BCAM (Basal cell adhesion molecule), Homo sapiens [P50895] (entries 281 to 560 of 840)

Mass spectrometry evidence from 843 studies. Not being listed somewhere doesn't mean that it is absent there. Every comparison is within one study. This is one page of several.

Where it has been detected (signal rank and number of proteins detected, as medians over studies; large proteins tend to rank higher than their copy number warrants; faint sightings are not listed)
• cervical squamous cell carcinoma cells | rank 2400 of 6300 (1 study)
• OVCAR-8 cells | rank 2400 of 6300 (2 studies, 2300 to 2500)
• MIA PaCa-2 cells | rank 1400 of 2100 (3 studies, 1300 to 1600)
• urothelial cells | rank 2700 of 7500 (1 study)
• bronchial epithelial cells | rank 2300 of 5500 (1 study)
• spleen | rank 1800 of 3200 (1 study)
• astrocytes (Homo sapiens with Severe acute respiratory syndrome coronavirus 2) | rank 2300 of 5600 (1 study)
• HFFF2 cells | rank 2500 of 6700 (1 study)
• hippocampus | rank 2200 of 4800 (3 studies, 1700 to 2500)
• prostate cancer cells | rank 2800 of 8400 (2 studies, 2600 to 3100)
• liver | rank 2200 of 4800 (16 studies, middle half 1900 to 2600)
• MRC-5 cells (Homo sapiens with Simian adenovirus Y25 with Severe acute respiratory syndrome coronavirus 2) | rank 2400 of 5900 (1 study)
• NCI-H2030 cells | rank 2500 of 6200 (1 study)
• iPSC-derived retinal pigment epithelium | rank 2700 of 7600 (1 study)
• glioblastoma stem cells | rank 1700 of 2900 (2 studies, 1200 to 2200)
• A549 cells (Homo sapiens with Severe acute respiratory syndrome coronavirus 2) | rank 2500 of 6000 (2 studies, 2300 to 2600)
• pancreatic tumor | rank 2900 of 8200 (2 studies, 2300 to 3500)
• substantia nigra | rank 2300 of 5000 (2 studies, 2100 to 2500)
• iPSC-derived neural cells | rank 2900 of 8300 (1 study)
• placenta barrier model | rank 2700 of 7000 (1 study)
• cholangiocytes | rank 2800 of 7500 (1 study)
• NCI-H660 cells | rank 3100 of 9500 (1 study)
• CA1 region of hippocampus | rank 2400 of 5300 (1 study)
• keratinocytes | rank 2000 of 4000 (5 studies, 650 to 2400)
• trophectoderm-like cells | rank 3000 of 8600 (1 study)
• urothelial cells (Homo sapiens with BK polyomavirus) | rank 2800 of 7500 (1 study)
• DKFZ-BT40 cells | rank 2500 of 5600 (1 study)
• COR-L24 cells | rank 3000 of 8500 (1 study)
• olfactory bulb | rank 1900 of 3300 (1 study)
• jejunal enteroids | rank 2700 of 6700 (1 study)
• Capan-2 cells | rank 1600 of 2400 (3 studies, 710 to 2500)
• esophagus | rank 2500 of 5900 (2 studies, 2100 to 3000)
• BxPC-3 cells | rank 1600 of 2400 (1 study)
• HAP1 cells | rank 2800 of 7100 (9 studies, middle half 2100 to 3700)
• A2780 cells | rank 2600 of 6300 (2 studies, 2400 to 2900)
• MDA-MB-231 cells | rank 2600 of 6200 (13 studies, middle half 1900 to 3500)
• MDA-MB-415 cells | rank 2100 of 4000 (1 study)
• lung endothelial cells | rank 3100 of 8500 (1 study)
• SNU-423 cells | rank 2700 of 6600 (1 study)
• MDA-MB-231-LM2 cells | rank 2500 of 5600 (1 study)
• HEK293A cells | rank 2200 of 4400 (1 study)
• pleura | rank 2500 of 5500 (1 study)
• brainstem | rank 2100 of 4000 (1 study)
• cerebellum | rank 2100 of 3700 (3 studies, 1300 to 2400)
• high-grade glioma | rank 2300 of 4600 (1 study)
• MDA-MB-468 cells | rank 2600 of 5600 (5 studies, 1600 to 3000)
• tonsil | rank 2500 of 5000 (1 study)
• MD55A3 cells | rank 3100 of 7700 (1 study)
• brain endothelial cells | rank 3200 of 8500 (1 study)
• BT-549 cells | rank 2400 of 4800 (3 studies, 1900 to 5000)
• LS1034 cells | rank 3200 of 7900 (1 study)
• kidney endothelial cells | rank 3300 of 8500 (1 study)
• PC-3 cells | rank 3000 of 6900 (7 studies, 1500 to 3700)
• LNCaP cells | rank 2600 of 5100 (4 studies, 1200 to 4400)
• bronchial epithelial cells (Homo sapiens with Severe acute respiratory syndrome-related coronavirus) | rank 2600 of 5400 (1 study)
• bronchial epithelial cells (Homo sapiens with Severe acute respiratory syndrome coronavirus 2) | rank 2600 of 5400 (1 study)
• BT-20 cells | rank 2800 of 6000 (2 studies, 2600 to 3000)
• brain | rank 2600 of 5100 (3 studies, 1600 to 2800)
• white matter | rank 2600 of 5200 (2 studies, 2400 to 2800)
• melanoma | rank 2800 of 6100 (2 studies, 2600 to 3100)
• AC16 cells | rank 2900 of 6500 (2 studies, 2300 to 3600)
• cortical organoids | rank 2100 of 3400 (1 study)
• diffuse intrinsic pontine glioma cells | rank 2300 of 4100 (1 study)
• liver endothelial cells | rank 3400 of 8400 (1 study)
• lentoid bodies | rank 3400 of 8700 (1 study)
• SK-OV-3 cells | rank 2600 of 4800 (3 studies, 1700 to 3400)
• colorectal tumor | rank 3300 of 8000 (2 studies, 2700 to 3900)
• ERα-CALUX cells | rank 2600 of 4700 (1 study)
• A-498 cells | rank 3200 of 7400 (1 study)
• sensorimotor cortex | rank 2100 of 3200 (1 study)
• colon organoids | rank 2200 of 3300 (1 study)
• UPMM3 cells | rank 2200 of 3200 (1 study)
• embryoid bodies | rank 3300 of 7200 (1 study)
• hepatocytes | rank 2500 of 4300 (4 studies, 2400 to 2600)
• middle temporal gyrus | rank 2200 of 3200 (1 study)
• cancer-associated fibroblasts | rank 3100 of 6700 (2 studies, 2100 to 4200)
• tumor pericytes | rank 2900 of 5600 (1 study)
• NCI-H1975 cells | rank 2900 of 5500 (2 studies, 780 to 4900)
• colorectal cancer organoids | rank 3100 of 6300 (2 studies, 2900 to 3300)
• telencephalic organoids | rank 3000 of 5900 (1 study)
• frontal cortex | rank 2500 of 4100 (3 studies, 2300 to 2600)
• fibroblasts | rank 3400 of 7500 (2 studies, 3300 to 3400)
• medulloblastoma | rank 3400 of 7700 (2 studies, 2900 to 3900)
• skull | rank 2500 of 4200 (2 studies, 2200 to 2900)
• A549 cells (Homo sapiens with Influenza A virus) | rank 3600 of 8600 (3 studies, 3000 to 3700)
• SiHa cells (Homo sapiens with Human papillomavirus type 16) | rank 2500 of 3900 (1 study)
• coronary artery endothelial cells | rank 2700 of 4800 (1 study)
• HSMM-C3 cells | rank 2600 of 4100 (1 study)
• HEK293 cells | rank 3600 of 8100 (10 studies, middle half 3100 to 4500)
• epidermis of skin equivalent | rank 2400 of 3700 (1 study)
• PANC-1 cells | rank 3700 of 8200 (2 studies, 3400 to 3900)
• fibroblasts (Homo sapiens with Murine respirovirus) | rank 3500 of 7300 (1 study)
• ileum | rank 2400 of 3500 (1 study)
• bone marrow mesenchymal stem cells | rank 2600 of 4000 (1 study)
• SKOV3-IP1 cells | rank 3200 of 6300 (1 study)
• head and neck squamous cell carcinoma tumor | rank 3900 of 9200 (1 study)
• iPSC-derived myoblasts | rank 3100 of 5700 (1 study)
• KGN cells | rank 2600 of 4100 (1 study)
• glioblastoma cells | rank 3500 of 7200 (3 studies, 1700 to 4500)
• pericytes | rank 3400 of 6500 (1 study)
• umbilical vein endothelial cells | rank 3300 of 6200 (2 studies, 2700 to 3900)
• ES-2 cells | rank 2900 of 4800 (1 study)
• N/TERT keratinocytes | rank 2900 of 4700 (1 study)
• prostate cancer organoids | rank 3600 of 7100 (1 study)
• NT2-D1 cells | rank 3000 of 4800 (1 study)
• Huh7 xenograft tumor (Homo sapiens with Mus musculus) | rank 2900 of 4400 (1 study)
• skull bone marrow | rank 2800 of 4300 (1 study)
• Calu-3 cells | rank 3700 of 7400 (2 studies, 2700 to 4700)
• 1321N1 cells | rank 4500 of 11000 (1 study)
• RKO cells | rank 3300 of 5700 (2 studies, 2100 to 4500)
• Calu-3 cells (Homo sapiens with Severe acute respiratory syndrome coronavirus 2) | rank 3800 of 7500 (2 studies, 2900 to 4600)
• pericytes (Homo sapiens with Human immunodeficiency virus 1 with Severe acute respiratory syndrome coronavirus 2) | rank 3500 of 6500 (1 study)
• induced neurons | rank 3800 of 7600 (3 studies, 3100 to 4000)
• medulloblastoma tumor | rank 4000 of 8300 (1 study)
• LNCaP AI cells | rank 3600 of 6700 (1 study)
• AC16 cells (Homo sapiens with Severe acute respiratory syndrome coronavirus 2) | rank 2900 of 4400 (1 study)
• pericytes (Homo sapiens with Severe acute respiratory syndrome coronavirus 2) | rank 3600 of 6500 (1 study)
• A549 cells (Homo sapiens with Influenza B virus) | rank 3200 of 5300 (1 study)
• HFFF-TERT fibroblasts (Homo sapiens with Human betaherpesvirus 5) | rank 3500 of 6200 (1 study)
• temporal cortex | rank 3100 of 4800 (2 studies, 2700 to 3500)
• A375R cells | rank 3400 of 5600 (1 study)
• liver metastasis | rank 3800 of 7000 (1 study)
• SW620 cells | rank 3900 of 7200 (2 studies, 3600 to 4200)
• SK-MEL-147 cells | rank 4100 of 8000 (1 study)
• dentate gyrus | rank 3200 of 4900 (1 study)
• cultured cancer cells | rank 4200 of 8300 (1 study)
• valve interstitial cells | rank 4000 of 7600 (1 study)
• HFFF-TERT fibroblasts (Homo sapiens with human cytomegalovirus) | rank 3500 of 5800 (1 study)
• H9 embryonic stem cells | rank 3200 of 4600 (1 study)
• pluripotent stem cells | rank 3500 of 5600 (1 study)
• HEK293T cells | rank 4300 of 8100 (7 studies, 3100 to 6500)
• HCT116 cells | rank 4300 of 7800 (9 studies, middle half 2400 to 4600)
• sperm | rank 3400 of 5000 (1 study)
• Burkitt lymphoma tumor | rank 3400 of 4900 (1 study)
• Flp-In T-REx 293 cells | rank 4400 of 8300 (1 study)
• jejunal mucosa | rank 3900 of 6400 (1 study)
• skin tumor | rank 4000 of 6500 (1 study)
• intestinal organoid monolayers (Homo sapiens with microbial community) | rank 3900 of 6300 (1 study)
• SNU-C5 cells (Homo sapiens with Escherichia coli) | rank 4800 of 9100 (1 study)
• intestinal epithelial cell monolayers | rank 3700 of 5500 (1 study)
• renal proximal tubular epithelial cells | rank 4400 of 7500 (1 study)
• SNU-C5 cells | rank 4500 of 8000 (1 study)
• dermal microvascular endothelial cells | rank 4100 of 6700 (2 studies, 4100 to 4200)
• skin fibroblasts | rank 4100 of 6500 (2 studies, 2300 to 5900)
• vertebra | rank 3900 of 5700 (1 study)
• DAOY cells | rank 4400 of 7000 (1 study)
• renal proximal tubular epithelial cells (Homo sapiens with BK polyomavirus) | rank 4500 of 7500 (1 study)
• T-REx-293 cells | rank 5000 of 8900 (1 study)
• fibroblasts (Homo sapiens with Human betaherpesvirus 5) | rank 4400 of 6900 (1 study)
• neural progenitor cells | rank 4600 of 7500 (2 studies, 4100 to 5100)
• K562 cells | rank 4900 of 8200 (3 studies, 1500 to 5700)
• K029A cells | rank 4300 of 6300 (1 study)
• cancer cell lines | rank 4400 of 6600 (1 study)
• KM12C cells | rank 4500 of 6800 (1 study)
• GSC456 glioblastoma stem cells | rank 4600 of 7000 (1 study)
• colon goblet cells | rank 4600 of 6800 (1 study)
• iPSC-derived dopaminergic neurons | rank 5300 of 8800 (1 study)
• iPSC-derived neuronal cells | rank 5000 of 7600 (1 study)
• A375 cells | rank 5200 of 8100 (3 studies, 4700 to 5700)
• MEL202 R625G-DEG cells | rank 5200 of 7900 (1 study)
• OV231 cells | rank 4900 of 7200 (1 study)
• LS180 cells | rank 6100 of 11000 (1 study)
• foreskin fibroblasts | rank 5000 of 7200 (1 study)
• SK-MEL-28 cells | rank 6100 of 11000 (1 study)
• skin organoid epidermis | rank 4900 of 7100 (1 study)
• PSN1 cells | rank 5700 of 8900 (1 study)
• D283 Med cells | rank 6300 of 9600 (1 study)
• iPSC-derived macrophages | rank 6300 of 9100 (1 study)

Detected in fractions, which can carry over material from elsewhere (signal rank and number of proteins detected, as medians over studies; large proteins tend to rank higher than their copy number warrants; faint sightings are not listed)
• HCC4018 cells, culture medium | rank 15 of 1500 (1 study)
• HaCaT cells, cell surface | rank 18 of 1100 (1 study)
• N/TERT keratinocytes, cell surface | rank 32 of 2800 (1 study)
• COLO 205 cells, culture medium | rank 56 of 2200 (1 study)
• pancreatic cancer cell lines, cell surface | rank 76 of 3600 (1 study)
• glomerulus, extracellular matrix-enriched fraction | rank 45 of 1100 (1 study)
• Capan-2 cells, culture medium | rank 42 of 560 (1 study)
• cerebral cortex, microvessels | rank 140 of 6100 (1 study)
• kidney organoids, cell surface | rank 34 of 350 (1 study)
• myotubes, culture medium | rank 97 of 2500 (1 study)
• OVCAR-8 cells, cell surface | rank 86 of 1300 (1 study)
• T128 cells, cell surface | rank 140 of 2800 (1 study)
• HFFF-TERT fibroblasts, cell surface | rank 110 of 1900 (2 studies, 110 to 120)
• red blood cells, membranes | rank 74 of 770 (2 studies, 67 to 82)
• BxPC-3 cells, culture medium | rank 140 of 2600 (1 study)
• HT-29 cells, culture medium | rank 140 of 2200 (1 study)
• virions (Zaire ebolavirus with Homo sapiens) | rank 190 of 3300 (1 study)
• lung, extracellular vesicles | rank 140 of 1800 (1 study)
• 1411H cells, culture medium | rank 120 of 990 (1 study)
• ARPE-19 cells, early endosomes | rank 200 of 2600 (1 study)
• Caco-2 cells, membranes | rank 200 of 2600 (1 study)
• THP-1 cells, cell surface | rank 96 of 540 (1 study)
• MDA-MB-231 cells, cell surface | rank 88 of 450 (1 study)
• PANC-1 cells, culture medium | rank 170 of 1600 (1 study)
• Caco-2 cells, culture medium | rank 200 of 2200 (1 study)
• lung, soluble fraction | rank 200 of 2300 (1 study)
• REH cells, cell surface | rank 200 of 2300 (1 study)
• red blood cells, membrane vesicles | rank 87 of 410 (1 study)
• LS1034 cells, culture medium | rank 330 of 5700 (1 study)
• SW480 cells, culture medium | rank 320 of 5100 (1 study)
• HF-TERT fibroblasts, cell surface (Homo sapiens with human cytomegalovirus) | rank 190 of 1700 (1 study)
• A431 cells, culture medium | rank 160 of 1100 (1 study)
• HNSCC cell lines, culture medium | rank 260 of 3000 (1 study)
• keratinocytes, culture medium | rank 190 of 1600 (1 study)
• COLO 205 cells, extracellular vesicles | rank 220 of 2100 (1 study)
• HaCaT cells, culture medium | rank 150 of 890 (2 studies, 120 to 180)
• iPSC-derived cardiomyocytes, culture medium | rank 200 of 1500 (1 study)
• HT-29 cells, extracellular vesicles | rank 260 of 2300 (1 study)
• urine, extracellular vesicles | rank 200 of 1300 (4 studies, 60 to 320)
• SK-BR-3 cells, membranes | rank 270 of 2500 (1 study)
• Huh7 cells, culture medium | rank 220 of 1400 (1 study)
• brain microvessels, microvessels | rank 230 of 1600 (1 study)
• MCF-7 cells, extracellular vesicles | rank 260 of 2000 (1 study)
• HPDE H6c7 cells, culture medium | rank 130 of 510 (1 study)
• MIA PaCa-2 cells, cell surface | rank 220 of 1300 (1 study)
• A549 cells, culture medium | rank 330 of 2900 (2 studies, 220 to 440)
• breast cancer cell lines, culture medium | rank 240 of 1500 (1 study)
• Huh7 cells, cytoplasm | rank 480 of 5700 (1 study)
• MDA-MB-468 cells, culture medium | rank 320 of 2400 (1 study)
• pancreatic cancer cell lines, culture medium | rank 270 of 1800 (1 study)
• LNCaP cells, extracellular vesicles | rank 450 of 3800 (1 study)
• U2OS cells, mitochondria | rank 330 of 2100 (1 study)
• lung, insoluble fraction | rank 280 of 1400 (1 study)
• RS4;11 cells, cell surface | rank 390 of 2600 (1 study)
• AGS cells, extracellular vesicles | rank 290 of 1400 (1 study)
• carotid atherosclerotic plaque, extracellular vesicles | rank 240 of 980 (2 studies, 230 to 250)
• NCI-H2081 cells, culture medium | rank 290 of 1400 (1 study)
• HepG2 cells, culture medium | rank 260 of 1100 (1 study)
• Man-13 embryonic stem cells, culture medium | rank 380 of 2300 (1 study)
• JEG-3 cells, extracellular vesicles (Homo sapiens with Zika virus) | rank 330 of 1600 (1 study)
• MIA PaCa-2 cells, culture medium | rank 280 of 1100 (1 study)
• RKO cells, culture medium | rank 390 of 2200 (1 study)
• colorectal cancer organoids, culture medium | rank 520 of 3700 (1 study)
• blood, depleted of abundant proteins | rank 290 of 1100 (1 study)
• AGS cells, extracellular vesicles (Homo sapiens with Helicobacter pylori) | rank 360 of 1600 (1 study)
• ARPE-19 cells, late endosomes | rank 450 of 2400 (1 study)
• A549 cells, early endosomes (Homo sapiens with Influenza A virus) | rank 820 of 7400 (1 study)
• HPDE cells, culture medium | rank 420 of 2000 (1 study)
• aorta, anion exchange early peak | rank 330 of 1200 (1 study)
• aorta, anion exchange late peak | rank 340 of 1200 (1 study)
• JEG-3 cells, extracellular vesicles | rank 390 of 1600 (1 study)
• NCI-H358 tumoroids, extracellular matrix extract | rank 490 of 2500 (1 study)
• HepG2 cells, mitochondria | rank 410 of 1700 (1 study)
• ascites, extracellular vesicles | rank 570 of 2900 (1 study)
• MCF7 cells, membrane and organelle fraction | rank 450 of 1800 (1 study)
• HCT116 cells, membranes | rank 520 of 2400 (1 study)
• ARPE-19 cells, extracellular vesicles | rank 450 of 1700 (1 study)
• BEL-1 cells, cell surface | rank 530 of 2300 (1 study)
• U2OS cells, mitochondrial membranes | rank 680 of 3600 (1 study)
• colorectal cancer cell lines, culture medium | rank 770 of 4100 (1 study)
• Ewing sarcoma xenograft tumors, plasma membrane (Homo sapiens with Mus musculus) | rank 520 of 1800 (1 study)
• retina, RIPA buffer extract | rank 820 of 4600 (1 study)
• SUIT-2 cells, culture medium | rank 550 of 1900 (1 study)
• MRC-5 cells, membranes | rank 670 of 2800 (1 study)
• myoblasts, membranes | rank 810 of 3000 (1 study)
• cancer-associated fibroblasts, culture medium | rank 1000 of 4100 (1 study)
• rhabdomyosarcoma cells, membranes | rank 1100 of 4500 (1 study)
• lung cancer cell lines, culture medium | rank 1000 of 4100 (1 study)
• retina, lysis buffer extract | rank 1100 of 4400 (1 study)
• A549 cells, late endosomes (Homo sapiens with Influenza A virus) | rank 1400 of 7200 (1 study)
• angular gyrus, Sarkosyl-soluble fraction | rank 1100 of 4000 (1 study)
• glioblastoma cells, mitochondria-associated membranes | rank 2100 of 7500 (1 study)

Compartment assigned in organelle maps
• plasma membrane | U2OS cells, Flp-In 293 cells, MRC-5 cells, fibroblasts, HFFF2 cells, HCC827 cells, HEK293 cells, SGBS preadipocytes, THP-1 cells, iNeurons, CFBE41o- cells, A549 cells

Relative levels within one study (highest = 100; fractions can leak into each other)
• biliary tract cancer cell lines 100, esophagus cancer cell lines 98, ovary cancer cell lines 91, prostate cancer cell lines 65, down to haematopoietic and lymphoid cancer cell lines 7
• ABC-1 cells 100, RERF-LC-KJ cells 15, PC-3 cells 10
• SK-BR-3 cells 100, LCC2 cells 37, HCC1937 cells 37, HCC1187 cells 36, down to BT-549 cells 20
• HCC1419 cells 100, T47D cells 76, CAL-51 cells 67, HCC38 cells 57, down to SUM149PT cells 23
• SUM185PE cells 100, MDA-MB-453 cells 67, HCC1937 cells 62, MDA-MB-468 cells 33, down to HCC1599 cells 19
• induced pluripotent stem cells 100, embryoid bodies 41, foreskin fibroblasts 18
• HT-29 cells 100, induced pluripotent stem cells 38, RKO cells 6
• embryoid bodies 100, embryonic stem cells 54, foreskin fibroblasts 44
• REH cells cell surface 100, RS4;11 cells cell surface 32, BEL-1 cells cell surface 20, KOPN-8 cells cell surface 2
• REH cells 100, PEER cells 89, TMD5 cells 74, A3 cells 68, down to Jurkat cells 12
• TT cells 100, KYSE-270 cells 25, COR-L24 cells 2, SU.86.86 cells 1
• embryonic stem cells 100
• lung alveoli 100, mature scar 28
• Caco-2 cells membranes 100, SK-BR-3 cells membranes 66, PNT2 cells membranes 18
• fractions of trophectoderm stem cells: extracellular vesicles 100, nanovesicles 30
• skull 100, vertebra 59, pelvis 47
• white adipose tissue 100, stromal vascular fraction 94, adipocytes 42
• U2OS cells 100, RPE1 cells 23, HCT116 cells 14, HEK293T cells 8
• Huh7 cells 100, SNU-182 cells 95, Hep3B cells 66, HepG2 cells 44, down to HuH-1 cells 1